BP3524 (Acetyltransferase), Bordetella pertussis [Q7VTK7]

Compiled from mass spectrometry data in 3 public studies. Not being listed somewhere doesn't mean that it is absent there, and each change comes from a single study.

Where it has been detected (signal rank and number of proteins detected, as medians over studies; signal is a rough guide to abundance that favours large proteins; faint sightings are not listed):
• cultured cells  rank 890 of 1900 (2 studies, 700 to 1100)

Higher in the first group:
• Bordetella pertussis Tohama I cultured in Steiner-Scholte medium; hfq deletion vs wild type, both in iron-replete medium: 2.8× (n=4)
• Bordetella pertussis Tohama I cultured in Steiner-Scholte medium; hfq deletion vs wild type, both in iron-depleted medium: 2.2× (n=4)
• Bordetella pertussis Tohama I bacterial cells grown in Stainer-Scholte medium; JN1 rplN 5'-UTR mutant vs wild type: 2× (n=3)
• Bordetella pertussis Tohama I cells grown in Stainer-Scholte medium; 50 mM MgSO4 modulating conditions vs non-modulating conditions, in wild type: 1.5× (n=5)